## Cytochrome b (ctb-1) in Caenorhabditis elegans [P24890]

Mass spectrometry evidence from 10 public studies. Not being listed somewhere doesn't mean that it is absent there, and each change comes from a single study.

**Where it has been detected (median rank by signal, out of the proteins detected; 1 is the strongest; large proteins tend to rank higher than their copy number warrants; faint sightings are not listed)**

  larva; rank 960 of 3300 (1 study)
  L4 larva; rank 870 of 1700 (1 study)
  dauer larva; rank 1200 of 3100 (1 study)
  whole body; rank 1600 of 5100 (4 studies, 440 to 2900)
  whole animal; rank 2300 of 5500 (2 studies, 2200 to 2400)

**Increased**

  daf-2(e1370) vs wild type, both at day 15 of adulthood, in whole adult C. elegans worms: quantified only in daf-2 day 15 (n=4)

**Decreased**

  added Hsp17 vs no added chaperone, in soluble fraction of lysate from non-synchronized hsp-17 deletion Caenorhabditis elegans heated at 37 °C: 2.6× (n=4)
  added Sip1 vs no added chaperone, in soluble fraction of lysate from non-synchronized hsp-17 deletion Caenorhabditis elegans heated at 37 °C: 3.7× (n=4)
  day 5 vs day 1 of adulthood, wild type, in whole adult C. elegans worms: 2.8× (n=4)
  day 15 vs day 1 of adulthood, wild type, in whole adult C. elegans worms: quantified only in WT day 1 (n=4)
  tif-1A RNAi vs control RNAi at adult day 12, in whole adult Caenorhabditis elegans worms fed E. coli HT115: 1.7× (n=5)

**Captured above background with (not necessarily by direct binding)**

  SUTU-7::TurboID pull-down vs rab-3 promoter TurboID control pull-down, in streptavidin pull-downs from whole-worm lysates of Caenorhabditis elegans: 11× (n=3)